Trypsin-shaved surface proteins of antibiotic-sensitive Pseudomonas aeruginosa isolates from cystic fibrosis airways (1 to 311 of 934)

Pseudomonas aeruginosa isolates from the airways of cystic fibrosis patients with recent infection, all sensitive to antibiotics, were grown in culture. Live cells were briefly treated with trypsin to clip off exposed proteins (surface shaving), and the released peptides were identified by mass spectrometry. Shaving Gram-negative bacteria also releases intracellular proteins, partly through cell lysis and partly through proteins that moonlight at the cell surface.

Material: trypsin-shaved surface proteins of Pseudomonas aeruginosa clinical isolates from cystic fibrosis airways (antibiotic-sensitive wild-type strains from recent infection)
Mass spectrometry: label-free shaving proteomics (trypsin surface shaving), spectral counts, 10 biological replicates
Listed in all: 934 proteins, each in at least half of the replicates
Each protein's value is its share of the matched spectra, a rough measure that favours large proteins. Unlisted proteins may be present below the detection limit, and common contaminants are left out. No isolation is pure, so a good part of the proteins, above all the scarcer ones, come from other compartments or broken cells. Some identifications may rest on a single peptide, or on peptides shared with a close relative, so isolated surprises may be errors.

fusA Elongation factor G 1 — 1.1%
dnaK Chaperone protein DnaK — 0.95%
tufA Elongation factor Tu — 0.87%
nirS Nitrite reductase — 0.82%
rpoC DNA-directed RNA polymerase subunit beta' — 0.74%
rpoB DNA-directed RNA polymerase subunit beta — 0.74%
icd Isocitrate dehydrogenase — 0.71%
htpG Chaperone protein HtpG — 0.68%
carB Carbamoyl phosphate synthase large chain — 0.62%
acnB Aconitate hydratase B — 0.61%
idh Isocitrate dehydrogenase — 0.61%
rpsA Small ribosomal subunit protein bS1 — 0.57%
gdhB NAD-specific glutamate dehydrogenase — 0.53%
sucC Succinate--CoA ligase [ADP-forming] subunit beta — 0.49%
infB Translation initiation factor IF-2 — 0.46%
aceE Pyruvate dehydrogenase E1 component — 0.45%
ppsA Phosphoenolpyruvate synthase — 0.44%
tig Trigger factor — 0.43%
arcA Arginine deiminase — 0.42%
PA4595 Probable ATP-binding component of ABC transporter — 0.42%
purL Phosphoribosylformylglycinamidine synthase — 0.4%
clpB Chaperone protein ClpB — 0.4%
tolB Tol-Pal system protein TolB — 0.39%
rplB Large ribosomal subunit protein uL2 — 0.39%
sucD Succinate--CoA ligase [ADP-forming] subunit alpha — 0.38%
PA3001 Glyceraldehyde-3-phosphate dehydrogenase — 0.38%
tsf Elongation factor Ts — 0.37%
acnA Aconitate hydratase A — 0.37%
PA3922 Uncharacterized protein PA3922 — 0.37%
PA0459 Probable ClpA/B protease ATP binding subunit — 0.35%
sucA Oxoglutarate dehydrogenase (succinyl-transferring) — 0.35%
tktA Transketolase — 0.35%
etfB Electron transfer flavoprotein subunit beta — 0.35%
surA Chaperone SurA — 0.34%
fabV Enoyl-[acyl-carrier-protein] reductase [NADH] — 0.34%
aspS Aspartate--tRNA(Asp/Asn) ligase — 0.34%
eno Enolase — 0.33%
PA0588 AAA_PrkA domain-containing protein — 0.32%
glnA Glutamine synthetase — 0.32%
groEL Chaperonin GroEL — 0.32%
opgG Glucans biosynthesis protein G — 0.31%
rplA Large ribosomal subunit protein uL1 — 0.31%
glnS Glutamine--tRNA ligase — 0.31%
fpr Ferredoxin--NADP reductase — 0.31%
fabB Beta-ketoacyl-ACP synthase I — 0.3%
PA0856 DUF2059 domain-containing protein — 0.3%
nrdA Ribonucleoside-diphosphate reductase — 0.3%
tal Transaldolase — 0.29%
leuS Leucine--tRNA ligase — 0.29%
lysS Lysine--tRNA ligase — 0.29%
rpsD Small ribosomal subunit protein uS4 — 0.29%
etfA Electron transfer flavoprotein subunit alpha — 0.29%
pckA Phosphoenolpyruvate carboxykinase (ATP) — 0.28%
PA3309 Usp domain-containing protein — 0.28%
accC Biotin carboxylase — 0.28%
PA5441 Outer membrane assembly lipoprotein YfiO — 0.28%
rpsE Small ribosomal subunit protein uS5 — 0.27%
guaA GMP synthase [glutamine-hydrolyzing] — 0.27%
ftsZ Cell division protein FtsZ — 0.27%
ahcY Adenosylhomocysteinase — 0.27%
braC Leucine-, isoleucine-, valine-, threonine-, and alanine-binding protein — 0.27%
rplE Large ribosomal subunit protein uL5 — 0.27%
rne Ribonuclease E — 0.27%
putA Bifunctional protein PutA — 0.27%
PA4333 Fumarate hydratase class I — 0.26%
PA4453 Toluene tolerance protein — 0.26%
rpsB Small ribosomal subunit protein uS2 — 0.26%
sthA Soluble pyridine nucleotide transhydrogenase — 0.26%
prc Periplasmic tail-specific protease — 0.26%
sucB Dihydrolipoyllysine-residue succinyltransferase component of 2-oxoglutarate dehydrogenase complex — 0.26%
alaS Alanine--tRNA ligase — 0.25%
gatB Aspartyl/glutamyl-tRNA(Asn/Gln) amidotransferase subunit B — 0.25%
pqsB 2-heptyl-4(1H)-quinolone synthase subunit PqsB — 0.25%
rho Transcription termination factor Rho — 0.25%
nrdB Ribonucleoside-diphosphate reductase subunit beta — 0.24%
lasB Elastase — 0.24%
rpsF Small ribosomal subunit protein bS6 — 0.24%
valS Valine--tRNA ligase — 0.24%
purA Adenylosuccinate synthetase — 0.24%
secA Protein translocase subunit SecA — 0.23%
cysP Thiosulfate-binding protein — 0.23%
purH Bifunctional purine biosynthesis protein PurH — 0.23%
PA3529 Thioredoxin peroxidase — 0.23%
rplM Large ribosomal subunit protein uL13 — 0.23%
hemL Glutamate-1-semialdehyde 2,1-aminomutase — 0.23%
minD Cell division inhibitor MinD — 0.23%
pyrG CTP synthase — 0.23%
PA4352 UspA domain-containing protein — 0.22%
aceF Dihydrolipoyllysine-residue acetyltransferase component of pyruvate dehydrogenase complex — 0.22%
PA3647 Skp-like protein — 0.22%
frr Ribosome-recycling factor — 0.21%
serA 2-oxoglutarate reductase — 0.21%
mreB Rod shape-determining protein MreB — 0.21%
rpsG Small ribosomal subunit protein uS7 — 0.21%
PA0833 OmpA-like domain-containing protein — 0.21%
infC Translation initiation factor IF-3 — 0.21%
glyA3 Serine hydroxymethyltransferase 3 — 0.21%
PA2044 Cysteine protease — 0.21%
PA1342 L-glutamate/L-aspartate-binding protein — 0.21%
argS Arginine--tRNA ligase — 0.21%
rplX Large ribosomal subunit protein uL24 — 0.21%
hemN Oxygen-independent coproporphyrinogen III oxidase — 0.21%
ahpC Alkyl hydroperoxide reductase C — 0.2%
lolA Outer-membrane lipoprotein carrier protein — 0.2%
PA4701 APH domain-containing protein — 0.2%
rpoA DNA-directed RNA polymerase subunit alpha — 0.2%
rpsC Small ribosomal subunit protein uS3 — 0.2%
proS Proline--tRNA ligase — 0.2%
PA0794 Aconitate hydratase — 0.2%
ppiA Peptidyl-prolyl cis-trans isomerase A — 0.2%
pnp Polyribonucleotide nucleotidyltransferase — 0.2%
rplY Large ribosomal subunit protein bL25 — 0.2%
PA2553 Probable acyl-CoA thiolase — 0.2%
gatA Glutamyl-tRNA(Gln) amidotransferase subunit A — 0.2%
PA5505 Probable TonB-dependent receptor — 0.2%
glyS Glycine--tRNA ligase beta subunit — 0.2%
spuE Spermidine-binding periplasmic protein SpuE — 0.2%
thrS Threonine--tRNA ligase — 0.2%
phzS 5-methylphenazine-1-carboxylate 1-monooxygenase — 0.19%
ppiB Peptidyl-prolyl cis-trans isomerase — 0.19%
adk Adenylate kinase — 0.19%
argG Argininosuccinate synthase — 0.19%
arcC Carbamate kinase — 0.19%
PA3819 Rick_17kDa_Anti domain-containing protein — 0.19%
murA UDP-N-acetylglucosamine 1-carboxyvinyltransferase — 0.19%
serS Serine--tRNA ligase — 0.19%
map Methionine aminopeptidase — 0.19%
purD Phosphoribosylamine--glycine ligase — 0.18%
PA2069 Probable carbamoyl transferase — 0.18%
PA0329 UPF0339 protein PA0329 — 0.18%
lysC Aspartokinase — 0.18%
PA4739 BON domain-containing protein — 0.18%
fba Fructose-bisphosphate aldolase — 0.18%
PA4576 Endopeptidase La — 0.18%
clpX ATP-dependent Clp protease ATP-binding subunit ClpX — 0.18%
lysA Diaminopimelate decarboxylase — 0.18%
fabF1 3-oxoacyl-[acyl-carrier-protein] synthase 2 — 0.18%
PA5046 Malic enzyme — 0.18%
serC Phosphoserine aminotransferase — 0.18%
rplI Large ribosomal subunit protein bL9 — 0.18%
dnaN Beta sliding clamp — 0.18%
iscS Cysteine desulfurase IscS — 0.18%
lptF Lipotoxon F, LptF — 0.18%
purT Formate-dependent phosphoribosylglycinamide formyltransferase — 0.17%
lpxC UDP-3-O-acyl-N-acetylglucosamine deacetylase — 0.17%
rplO Large ribosomal subunit protein uL15 — 0.17%
rplC Large ribosomal subunit protein uL3 — 0.17%
rpsJ Small ribosomal subunit protein uS10 — 0.17%
PA3081 DUF1329 domain-containing protein — 0.17%
ppa Inorganic pyrophosphatase — 0.17%
PA0962 Probable dna-binding stress protein — 0.17%
PA5178 Potassium binding protein Kbp — 0.17%
rplF Large ribosomal subunit protein uL6 — 0.17%
PA2204 Probable binding protein component of ABC transporter — 0.17%
rhlE ATP-dependent RNA helicase RhlE — 0.17%
rpsM Small ribosomal subunit protein uS13 — 0.17%
azu Azurin — 0.17%
PA1171 Probable transglycolase — 0.17%
PA4611 DUF465 domain-containing protein — 0.17%
nusA Transcription termination/antitermination protein NusA — 0.17%
astB N-succinylarginine dihydrolase — 0.17%
PA0423 UPF0312 protein PA0423 — 0.17%
phhC Aromatic-amino-acid aminotransferase — 0.17%
fimV Motility hub protein FimV — 0.17%
PA2323 Probable glyceraldehyde-3-phosphate dehydrogenase — 0.17%
dksA RNA polymerase-binding transcription factor DksA — 0.17%
grpE Protein GrpE — 0.17%
betB NAD/NADP-dependent betaine aldehyde dehydrogenase — 0.16%
pqsC 2-heptyl-4(1H)-quinolone synthase subunit PqsC — 0.16%
atoB Acetyl-CoA acetyltransferase — 0.16%
metK S-adenosylmethionine synthase — 0.16%
PA0460 DUF2780 domain-containing protein — 0.16%
napA Periplasmic nitrate reductase — 0.16%
pykA Pyruvate kinase — 0.16%
thrC Threonine synthase — 0.16%
edd Phosphogluconate dehydratase — 0.16%
cysS Cysteine--tRNA ligase — 0.16%
PA5330 DUF4124 domain-containing protein — 0.16%
PA3313 PBPb domain-containing protein — 0.16%
PA0462 Retropepsin-like aspartic endopeptidase domain-containing protein — 0.16%
glmS Glutamine--fructose-6-phosphate aminotransferase [isomerizing] — 0.16%
efp Elongation factor P — 0.16%
PA0421 Amino_oxidase domain-containing protein — 0.16%
rpoD RNA polymerase sigma factor RpoD — 0.16%
PA3286 Beta-ketodecanoyl-[acyl-carrier-protein] synthase — 0.16%
purC Phosphoribosylaminoimidazole-succinocarboxamide synthase — 0.16%
gyrB DNA gyrase subunit B — 0.15%
hpd 4-hydroxyphenylpyruvate dioxygenase — 0.15%
algC Phosphomannomutase/phosphoglucomutase — 0.15%
PA0039 DUF1161 domain-containing protein — 0.15%
greA Transcription elongation factor GreA — 0.15%
ppk2 GDP-polyphosphate phosphotransferase — 0.15%
PA5217 Probable binding protein component of ABC iron transporter PA5217 — 0.15%
PA2659 PepSY domain-containing protein — 0.15%
ftsA Cell division protein FtsA — 0.15%
cbpD Chitin-binding protein CbpD — 0.15%
lon Lon protease — 0.15%
PA0315 DUF4399 domain-containing protein — 0.15%
rplN Large ribosomal subunit protein uL14 — 0.15%
PA2765 Dyp-type peroxidase C-terminal domain-containing protein — 0.15%
PA4395 Cyclic di-GMP-binding protein PA4395 — 0.15%
asd Aspartate-semialdehyde dehydrogenase — 0.15%
rnr Ribonuclease R — 0.15%
PA1658 Type VI secretion system contractile sheath large subunit — 0.15%
pheT Phenylalanine--tRNA ligase beta subunit — 0.15%
gcvT2 Glycine cleavage system T protein — 0.14%
PA2462 Haemagg_act domain-containing protein — 0.14%
PA4199 Probable acyl-CoA dehydrogenase — 0.14%
topA DNA topoisomerase 1 — 0.14%
PA3021 LprI domain-containing protein — 0.14%
pfpI Protease PfpI — 0.14%
cysI Sulfite reductase — 0.14%
hemF Oxygen-dependent coproporphyrinogen-III oxidase — 0.14%
PA3190 Probable binding protein component of ABC sugar transporter — 0.14%
guaB Inosine-5'-monophosphate dehydrogenase — 0.14%
oprF Outer membrane porin F — 0.14%
rplD Large ribosomal subunit protein uL4 — 0.14%
gyrA DNA gyrase subunit A — 0.14%
PA3675 DUF4197 domain-containing protein — 0.14%
aotJ L-arginine-binding protein — 0.14%
xenB Xenobiotic reductase — 0.14%
PA0506 Probable acyl-CoA dehydrogenase — 0.14%
typA Regulatory protein TypA — 0.14%
rpsU Small ribosomal subunit protein bS21 — 0.14%
adhA Alcohol dehydrogenase — 0.13%
rplR Large ribosomal subunit protein uL18 — 0.13%
davT 5-aminovalerate aminotransferase DavT — 0.13%
prfB Peptide chain release factor 2 — 0.13%
fabG 3-oxoacyl-[acyl-carrier-protein] reductase FabG — 0.13%
PA0469 PPM-type phosphatase domain-containing protein — 0.13%
groES Co-chaperonin GroES — 0.13%
rplS Large ribosomal subunit protein bL19 — 0.13%
murE UDP-N-acetylmuramoyl-L-alanyl-D-glutamate--2,6-diaminopimelate ligase — 0.13%
PA0020 LysM domain-containing protein — 0.13%
prs Ribose-phosphate pyrophosphokinase — 0.13%
rpsS Small ribosomal subunit protein uS19 — 0.13%
PA2634 Isocitrate lyase — 0.13%
ccpA Cytochrome c551 peroxidase — 0.13%
pilH Protein PilH — 0.13%
rplU Large ribosomal subunit protein bL21 — 0.13%
rpsH Small ribosomal subunit protein uS8 — 0.13%
spuC Putrescine--pyruvate aminotransferase — 0.13%
lptH Lipopolysaccharide export system protein LptH — 0.13%
phaF Polyhydroxyalkanoate synthesis protein PhaF — 0.13%
rmlB dTDP-glucose 4,6-dehydratase — 0.13%
PA2592 Putrescine/agmatine-binding protein — 0.13%
ftsY Signal recognition particle receptor FtsY — 0.13%
prpC Citrate synthase — 0.13%
PA1069 Tetratricopeptide repeat protein — 0.13%
phzB2 Phenazine biosynthesis protein PhzB2 — 0.13%
PA3731 PspA/IM30 family protein — 0.13%
PA5138 PBPb domain-containing protein — 0.13%
rpmB Large ribosomal subunit protein bL28 — 0.13%
ispB Octaprenyl-diphosphate synthase — 0.13%
PA5312 Probable aldehyde dehydrogenase — 0.13%
speC Ornithine decarboxylase — 0.13%
PA3022 MOSC domain-containing protein — 0.13%
purF Amidophosphoribosyltransferase — 0.13%
PA0070 Gly-zipper_Omp domain-containing protein — 0.13%
lpdG Dihydrolipoyl dehydrogenase — 0.13%
PA4880 Probable bacterioferritin — 0.13%
PA2854 YkuD domain-containing protein — 0.12%
trxA Thioredoxin — 0.12%
PA5481 Uncharacterized protein PA5481 — 0.12%
dsbC Thiol:disulfide interchange protein — 0.12%
dapB 4-hydroxy-tetrahydrodipicolinate reductase — 0.12%
PA1789 Usp domain-containing protein — 0.12%
PA1304 Probable oligopeptidase — 0.12%
leuB 3-isopropylmalate dehydrogenase — 0.12%
PA0317 FAD-binding PCMH-type domain-containing protein — 0.12%
PA5317 Probable binding protein component of ABC dipeptide transporter — 0.12%
polA DNA polymerase I — 0.12%
eco Ecotin — 0.12%
metG Methionine--tRNA ligase — 0.12%
rplK Large ribosomal subunit protein uL11 — 0.12%
nrdJa Vitamin B12-dependent ribonucleotide reductase — 0.12%
fruI Phosphocarrier protein HPr — 0.12%
galU UTP--glucose-1-phosphate uridylyltransferase — 0.12%
glmM Phosphoglucosamine mutase — 0.12%
ilvD Dihydroxy-acid dehydratase — 0.12%
PA5435 Probable transcarboxylase subunit — 0.12%
pilQ Fimbrial assembly protein PilQ — 0.12%
metF Methylenetetrahydrofolate reductase — 0.12%
ileS Isoleucine--tRNA ligase — 0.11%
PA1287 Glutathione peroxidase — 0.11%
hupB DNA-binding protein HU-beta — 0.11%
tssC1 Type VI secretion system sheath protein TssC1 — 0.11%
gcvT Aminomethyltransferase — 0.11%
mvaT MvaT — 0.11%
acpP1 Acyl carrier protein 1 — 0.11%
speA Probable short-chain dehydrogenase — 0.11%
acsA1 Acetyl-coenzyme A synthetase 1 — 0.11%
PA1579 Uncharacterized protein PA1579 — 0.11%
dadA1 D-amino acid dehydrogenase 1 — 0.11%
atpD ATP synthase subunit beta — 0.11%
cysK Cysteine synthase — 0.11%
hcp1 Protein hcp1 — 0.11%
PA2831 Peptidase M14 domain-containing protein — 0.11%
PA1127 Probable oxidoreductase — 0.11%
tyrS2 Tyrosine--tRNA ligase 2 — 0.11%
PA4434 Probable oxidoreductase — 0.11%
PA3003 Peptidoglycan-binding protein CsiV — 0.11%
ispG 4-hydroxy-3-methylbut-2-en-1-yl diphosphate synthase (flavodoxin) — 0.11%
PA1768 Retropepsin-like aspartic endopeptidase domain-containing protein — 0.11%
purB Adenylosuccinate lyase — 0.11%
mucD Periplasmic serine endoprotease DegP-like — 0.11%
PA0388 DUF4426 domain-containing protein — 0.11%
nirN Dihydro-heme d1 dehydrogenase — 0.11%
pheS Phenylalanine--tRNA ligase alpha subunit — 0.11%
ndk Nucleoside diphosphate kinase — 0.11%
PA4015 MaoC-like domain-containing protein — 0.11%

Abundant cytoplasmic proteins lead the list: translation factors EF-G and EF-Tu, the chaperones DnaK, HtpG and ClpB, RNA polymerase subunits and citric acid cycle enzymes. This is typical of shaved fractions, which carry over intracellular material, so the list should not be read as purely surface-exposed proteins. Envelope proteins such as TolB, SurA, OpgG and the denitrification enzyme nitrite reductase NirS also rank high.